Mesocricetus auratus Dihydrolipoyllysine-residue succinyltransferase component of 2-oxoglutarate dehydrogenase complex mitochondrial (Dlst)

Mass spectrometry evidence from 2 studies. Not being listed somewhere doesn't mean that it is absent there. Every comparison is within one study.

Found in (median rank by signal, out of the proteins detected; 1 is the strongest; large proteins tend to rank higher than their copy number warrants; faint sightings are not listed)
inferior colliculus | rank 240 of 5000 (1 study)
BHK-21 cells | rank 520 of 7000 (1 study)

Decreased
4 °C cold exposure vs 37 °C [hamster BHK-21 fibroblast cells]: 1.4× (n=4)